Fidgetin like 1 (FIGNL1), Chlorocebus sabaeus

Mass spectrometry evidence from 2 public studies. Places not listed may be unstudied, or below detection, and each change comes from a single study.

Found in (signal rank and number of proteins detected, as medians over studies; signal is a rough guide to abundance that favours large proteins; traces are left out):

Vero E6 cells  rank 3100 of 6100 (1 study)
Vero E6 cells (Chlorocebus sabaeus with Severe acute respiratory syndrome coronavirus 2)  rank 3100 of 6100 (1 study)
COS-7 cells  rank 4400 of 7900 (1 study)